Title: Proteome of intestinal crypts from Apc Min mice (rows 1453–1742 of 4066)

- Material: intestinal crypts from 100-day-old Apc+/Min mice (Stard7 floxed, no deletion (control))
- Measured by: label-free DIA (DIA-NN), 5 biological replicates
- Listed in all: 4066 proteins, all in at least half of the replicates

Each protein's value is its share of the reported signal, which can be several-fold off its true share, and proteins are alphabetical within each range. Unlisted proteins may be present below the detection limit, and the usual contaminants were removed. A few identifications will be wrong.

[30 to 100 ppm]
Mth938 domain-containing protein (Aamdc); ATP-dependent translocase ABCB1 (Abcb1a); sn-1-specific diacylglycerol lipase ABHD11 (Abhd11); Active breakpoint cluster region-related protein (Abr); Cytoplasmic aconitate hydratase (Aco1); Lysosomal acid phosphatase (Acp2); Acetyl-coenzyme A synthetase 2-like, mitochondrial (Acss1); Acetyl-coenzyme A synthetase, cytoplasmic (Acss2); Actin, alpha skeletal muscle (Acta1); Actin-related protein 2 (Actr2); Actin-related protein 3 (Actr3); Activity-dependent neuroprotector homeobox protein (Adnp); N(4)-(beta-N-acetylglucosaminyl)-L-asparaginase (Aga); 1-acyl-sn-glycerol-3-phosphate acyltransferase delta (Agpat4); Alpha-2-HS-glycoprotein (Ahsg); A-kinase anchor protein 9 (Akap9); 1,5-anhydro-D-fructose reductase (Akr1e2); Delta-1-pyrroline-5-carboxylate synthase (Aldh18a1); Aldehyde dehydrogenase, cytosolic 1 (Aldh1a7/Aldh1a1); Cytosolic 10-formyltetrahydrofolate dehydrogenase (Aldh1l1); Delta-1-pyrroline-5-carboxylate dehydrogenase, mitochondrial (Aldh4a1); Succinate-semialdehyde dehydrogenase, mitochondrial (Aldh5a1); 4-trimethylaminobutyraldehyde dehydrogenase (Aldh9a1); Ankyrin repeat and SAM domain-containing protein 1A (Anks1a); Acidic leucine-rich nuclear phosphoprotein 32 family member B (Anp32b); Annexin A13 (Anxa13).
AP-2 complex subunit alpha-1 (Ap2a1); MICOS complex subunit Mic27 (Apool); Coatomer subunit delta (Arcn1); Arginine and glutamate-rich protein 1 (Arglu1); Rho GTPase-activating protein 21 (Arhgap21); Rho GTPase-activating protein 32 (Arhgap32); Rho guanine nucleotide exchange factor 16 (Arhgef16); Rho guanine nucleotide exchange factor 7 (Arhgef7); Actin-related protein 2/3 complex subunit 3 (Arpc3); Outer mitochondrial transmembrane helix translocase (Atad1); Sodium/potassium-transporting ATPase subunit beta-1 (Atp1b1); V-type proton ATPase subunit F (Atp6v1f); V-type proton ATPase subunit G 1 (Atp6v1g1); Small ribosomal subunit protein mS38 (Aurkaip1); Breakpoint cluster region protein (Bcr); UPF0696 protein C11orf68 homolog (Bles03); Biliverdin reductase A (Blvra); Vesicle transport protein SEC20 (Bnip1); Bystin (Bysl); Complement C3 (C3); Multifunctional protein CAD (Cad); Calpain-5 (Capn5); F-actin-uncapping protein LRRC16A (Carmil1); PAT complex subunit CCDC47 (Ccdc47); Coiled-coil domain-containing protein 6 (Ccdc6); Cyclin-Y (Ccny).
T-complex protein 1 subunit beta (Cct2); CD177 antigen (Cd177); Pre-mRNA-processing factor 17 (Cdc40); Cdc42 effector protein 4 (Cdc42ep4); Parafibromin (Cdc73); Borealin (Cdca8); Homeobox protein CDX-2 (Cdx2); Ceramide synthase 2 (Cers2); Pyrethroid hydrolase Ces2a (Ces2a); Carboxylic ester hydrolase (Ces2g); Complement factor B (Cfb); MICOS complex subunit Mic25 (Chchd6); Coiled-coil-helix-coiled-coil-helix domain-containing protein 7 (Chchd7); Secretogranin-1 (Chgb); Charged multivesicular body protein 4c (Chmp4c); Charged multivesicular body protein 5 (Chmp5); COX assembly mitochondrial protein 2 homolog (Cmc2); Protein canopy homolog 3 (Cnpy3); Cytochrome c oxidase assembly factor 6 homolog (Coa6); Conserved oligomeric Golgi complex subunit 1 (Cog1); Coatomer subunit beta (Copb1); Copine-1 (Cpne1); Capping protein-inhibiting regulator of actin dynamics (Cracd); Cystatin-C (Cst3); Cathepsin E (Ctse); CTTNBP2 N-terminal-like protein (Cttnbp2nl).
Pre-mRNA-splicing factor CWC22 homolog (Cwc22); RIKEN cDNA D630039A03 gene (D630039A03Rik); Disheveled-associated activator of morphogenesis 1 (Daam1); Dystroglycan 1 (Dag1); Lipoamide acyltransferase component of branched-chain alpha-keto acid dehydrogenase complex, mitochondrial (Dbt); m7GpppX diphosphatase (Dcps); Dynactin subunit 4 (Dctn4); D-dopachrome decarboxylase (Ddt); Spliceosome RNA helicase Ddx39b (Ddx39b); Density-regulated protein (Denr); DEP domain-containing mTOR-interacting protein (Deptor); Decreased expression in renal and prostate cancer protein (Derpc); Dihydroorotate dehydrogenase (quinone), mitochondrial (Dhodh); Dehydrogenase/reductase SDR family member 11 (Dhrs11); Dehydrogenase/reductase SDR family member 4 (Dhrs4); Protein diaphanous homolog 1 (Diaph1); Deoxynucleotidyltransferase terminal-interacting protein 1 (Dnttip1); Dual specificity protein phosphatase 23 (Dusp23); Dual specificity phosphatase 28 (Dusp28); Probable rRNA-processing protein EBP2 (Ebna1bp2); EH domain-containing protein 4 (Ehd4); Eukaryotic translation initiation factor 1A, X-chromosomal (Eif1ax); Eukaryotic translation initiation factor 6 (Eif6); Endosome/lysosome-associated apoptosis and autophagy regulator 1 (Elapor1); ETS-related transcription factor Elf-1 (Elf1); ER membrane protein complex subunit 2 (Emc2).
Echinoderm microtubule-associated protein-like 1 (Eml1); Epidermal growth factor receptor kinase substrate 8-like protein 3 (Eps8l3); Endoplasmic reticulum aminopeptidase 1 (Erap1); Extended synaptotagmin-2 (Esyt2); RNA-binding protein EWS (Ewsr1); Exosome complex component RRP41 (Exosc4); Exophilin-5 (Exph5); Phenylalanine--tRNA ligase beta subunit (Farsb); Pre-mRNA 3'-end-processing factor FIP1 (Fip1l1); FK506-binding protein 15 (Fkbp15); Peptidyl-prolyl cis-trans isomerase FKBP5 (Fkbp5); Ferritin light chain 1 (Ftl1); RNA-binding protein FUS (Fus); Alpha-(1,6)-fucosyltransferase (Fut8); RNA-binding protein FXR2 (Fxr2); Glucose-6-phosphate 1-dehydrogenase X (G6pdx); Polypeptide N-acetylgalactosaminyltransferase 2 (Galnt2); Pro-glucagon (Gcg); Glutamate--cysteine ligase catalytic subunit (Gclc); Rab GDP dissociation inhibitor alpha (Gdi1/Gdi2); ARF GTPase-activating protein GIT1 (Git1); Glyoxalase domain-containing protein 4 (Glod4); Glutamine synthetase (Glul); Guanine nucleotide-binding protein G(s) subunit alpha isoforms short (Gnas); Guanine nucleotide-binding protein G(I)/G(S)/G(T) subunit beta-2 (Gnb2); Golgin subfamily A member 2 (Golga2).
Golgin subfamily A member 4 (Golga4); RAB6-interacting golgin (Gorab); GPI-anchor transamidase component GPAA1 (Gpaa1); Glutathione S-transferase theta-2 (Gstt2/Gstt3); Glutathione S-transferase theta-3 (Gstt3); Transcription initiation factor IIA subunit 1 (Gtf2a1); Hepatoma-derived growth factor (Hdgf); Hepatoma-derived growth factor-related protein 2 (Hdgfl2); HIG1 domain family member 1A, mitochondrial (Higd1a); High mobility group protein B3 (Hmgb3); Heterogeneous nuclear ribonucleoprotein H2 (Hnrnph2); Protein Hook homolog 1 (Hook1); Homeobox protein Hox-B13 (Hoxb13); 3-hydroxyacyl-CoA dehydrogenase type-2 (Hsd17b10); 3 beta-hydroxysteroid dehydrogenase/Delta 5-->4-isomerase type 3 (Hsd3b3); Basement membrane-specific heparan sulfate proteoglycan core protein (Hspg2); Immunoglobulin kappa constant (Igkc); Immunoglobulin kappa variable 6-15 (Igkv6-15); Immunoglobulin kappa variable 6-23 (Igkv6-23); Immunity-related GTPase family M protein 3 (Igtp); Immunoglobulin-like domain-containing receptor 1 (Ildr1); Interleukin enhancer-binding factor 3 (Ilf3); Phosphatidylinositol 3,4,5-trisphosphate 5-phosphatase 2 (Inppl1); Integrin alpha-2 (Itga2); Intelectin-1a (Itln1); Jupiter microtubule associated homolog 1 (Jpt1).
Alpha-ketoglutarate dehydrogenase component 4 (Kgd4); Kinesin family member 13B (Kif13b); Lysocardiolipin acyltransferase 1 (Lclat1); Leucine-rich repeat-containing G-protein coupled receptor 4 (Lgr4); U6 snRNA-associated Sm-like protein LSm1 (Lsm1); Mitotic spindle assembly checkpoint protein MAD1 (Mad1l1); Dual specificity mitogen-activated protein kinase kinase 1 (Map2k1/Map2k2); Microtubule-associated protein 4 (Map4); Muscleblind-like protein 2 (Mbnl2/Mbnl1); NAD-dependent malic enzyme, mitochondrial (Me2); Histone-lysine N-methyltransferase MECOM (Mecom); Methionine aminopeptidase 2 (Metap2); Melanoma inhibitory activity protein 2 (Mia2); Malonyl-CoA decarboxylase, mitochondrial (Mlycd); Large ribosomal subunit protein uL24m (Mrpl24); Large ribosomal subunit protein uL3m (Mrpl3); Large ribosomal subunit protein mL41 (Mrpl41); Large ribosomal subunit protein mL45 (Mrpl45); Large ribosomal subunit protein uL29m (Mrpl47); Large ribosomal subunit protein mL63 (Mrpl57); Small ribosomal subunit protein uS15m (Mrps15); Small ribosomal subunit protein uS17m (Mrps17); Small ribosomal subunit protein mS40 (Mrps18b); Metastasis-associated protein MTA2 (Mta2); Mitochondrial carrier homolog 2 (Mtch2); Mitochondrial fission regulator 1-like (Mtfr1l).
Monofunctional C1-tetrahydrofolate synthase, mitochondrial (Mthfd1l); Nicotinamide phosphoribosyltransferase (Nampt); Cytochrome c oxidase subunit NDUFA4 (Ndufa4); NADH dehydrogenase [ubiquinone] 1 beta subcomplex subunit 3 (Ndufb3); NADH dehydrogenase [ubiquinone] 1 beta subcomplex subunit 8, mitochondrial (Ndufb8); NADH dehydrogenase [ubiquinone] iron-sulfur protein 8, mitochondrial (Ndufs8); Peptide-N(4)-(N-acetyl-beta-glucosaminyl)asparagine amidase (Ngly1); Na(+)/H(+) exchange regulatory cofactor NHE-RF2 (Nherf2); Protein NipSnap homolog 2 (Nipsnap2); Nucleolar MIF4G domain-containing protein 1 (Nom1); Nostrin (Nostrin); NAD(P)H dehydrogenase [quinone] 1 (Nqo1); Nuclear pore complex protein Nup107 (Nup107); Nuclear pore complex protein Nup50 (Nup50); Occludin (Ocln); Protein OS-9 (Os9); Succinyl-CoA:3-ketoacid coenzyme A transferase 1, mitochondrial (Oxct1); P2X purinoceptor 4 (P2rx4); Programmed cell death protein 5 (Pdcd5); Protein PET117 homolog, mitochondrial (Pet117); Prefoldin subunit 1 (Pfdn1); Prefoldin subunit 5 (Pfdn5); Profilin-2 (Pfn2); Phosphatidylserine decarboxylase proenzyme, mitochondrial (Pisd); Perilipin-3 (Plin3); Mitochondrial-processing peptidase subunit beta (Pmpcb).
Phosphomevalonate kinase (Pmvk); Nuclear envelope pore membrane protein POM 121 (Pom121); Periostin (Postn); Inorganic pyrophosphatase 2, mitochondrial (Ppa2); Ppfia1 protein (Ppfia1); Peptidyl-prolyl cis-trans isomerase G (Ppig); Periplakin (Ppl); 5'-AMP-activated protein kinase catalytic subunit alpha-2 (Prkaa2); Pre-mRNA-processing factor 40 homolog A (Prpf40a); Protein PRRC2A (Prrc2a); 26S proteasome regulatory subunit 7 (Psmc2); 26S proteasome non-ATPase regulatory subunit 1 (Psmd1); Proteasome activator complex subunit 2 (Psme2); Paraspeckle component 1 (Pspc1); Tyrosine-protein phosphatase non-receptor type 11 (Ptpn11); Ral GTPase-activating protein subunit alpha-2 (Ralgapa2); RNA-binding protein 12 (Rbm12); RNA-binding protein 15 (Rbm15); RNA-binding protein 25 (Rbm25); RNA-binding protein 5 (Rbm5); Refilin-B (Rflnb); 2-iminobutanoate/2-iminopropanoate deaminase (Rida); Ribosomal oxygenase 1 (Riox1); E3 ubiquitin-protein ligase RNF181 (Rnf181); Ribonuclease inhibitor (Rnh1); Protein S100-A13 (S100a13).
Phosphatidylinositol-3-phosphatase SAC1 (Sacm1l); Lysosome membrane protein 2 (Scarb2); Protein transport protein Sec23A (Sec23a/Sec23b); SERPINE1 mRNA-binding protein 1 (Serbp1); Splicing factor 3B subunit 5 (Sf3b5); SHC-transforming protein 1 (Shc1); Mitochondrial adenyl nucleotide antiporter SLC25A24 (Slc25a24); Sodium/hydrogen exchanger 3 (Slc9a3); SWI/SNF-related matrix-associated actin-dependent regulator of chromatin subfamily A member 4 (Smarca4); Sorting nexin-1 (Snx1); Sorbitol dehydrogenase (Sord); Cytospin-B (Specc1); Mitochondrial inner membrane m-AAA protease component paraplegin (Spg7); Spectrin alpha chain, erythrocytic 1 (Spta1); SRSF protein kinase 1 (Srpk1); Stromal interaction molecule 1 (Stim1); Syntaxin-binding protein 3 (Stxbp3); Small ubiquitin-related modifier 2 (Sumo2/Sumo3); Surfeit locus protein 6 (Surf6); Seminal vesicle secretory protein 3A (Svs3a); Synaptotagmin-like protein 4 (Sytl4); TBC1 domain family member 5 (Tbc1d5); TBC1 domain family member 8B (Tbc1d8b); Fructose-2,6-bisphosphatase TIGAR (Tigar); Mitochondrial import inner membrane translocase subunit Tim29 (Timm29); Mitochondrial import inner membrane translocase subunit TIM50 (Timm50).
Triokinase/FMN cyclase (Tkfc); Transmembrane protein 256 (Tmem256); Mechanosensitive cation channel TMEM63A (Tmem63a); Thymosin beta-4 (Tmsb4x); Thiol S-methyltransferase TMT1B (Tmt1b); Thioredoxin-related transmembrane protein 1 (Tmx1); Thioredoxin-related transmembrane protein 2 (Tmx2); Transportin-1 (Tnpo1); Tensin-1 (Tns1); DNA topoisomerase 2-beta (Top2b); Torsin-1A-interacting protein 2 (Tor1aip2); TOX high mobility group box family member 4 (Tox4); Transformer-2 protein homolog beta (Tra2b); Tetraspanin-13 (Tspan13); Tetratricopeptide repeat protein 39A (Ttc39a); Tetratricopeptide repeat protein 9C (Ttc9c); Tubulin gamma-1 chain (Tubg1/Tubg2); SUMO-activating enzyme subunit 2 (Uba2); UBX domain-containing protein 1 (Ubxn1); Ubiquitin carboxyl-terminal hydrolase 43 (Usp43); Valine--tRNA ligase (Vars1); V-set and immunoglobulin domain-containing protein 10 (Vsig10); Protein Wiz (Wiz); WW domain-containing oxidoreductase (Wwox); NEDD4-like E3 ubiquitin-protein ligase WWP2 (Wwp2); Zinc finger CCCH domain-containing protein 15 (Zc3h15).
mRNA decay activator protein ZFP36L2 (Zfp36l2/Zfp36l1); Zinc finger protein 219 (Znf219); Cytoplasmic 60S subunit biogenesis factor ZNF622 (Znf622); Zyxin (Zyx).